Pseudomonas aeruginosa PA1769 Putative phosphoenolpyruvate synthase regulatory protein

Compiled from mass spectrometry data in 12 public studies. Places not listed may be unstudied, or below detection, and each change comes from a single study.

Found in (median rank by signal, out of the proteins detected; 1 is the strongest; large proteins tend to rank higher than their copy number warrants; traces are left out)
  cultured cells (Pseudomonas aeruginosa with Pseudomonas phage WCHPA-P1)	#990 of 3400 (1 study)
  cultured cells (Pseudomonas aeruginosa with Pseudomonas phage phiKZ)	#990 of 3000 (2 studies, 580 to 1400)
  cultured cells	#1200 of 2800 (10 studies, middle half 980 to 1400)

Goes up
  Pseudomonas aeruginosa clinical isolate LESB58 grown in cation-adjusted Mueller-Hinton broth; hydrogen peroxide (2 h) vs untreated 2 h control: 1.8-fold (n=4)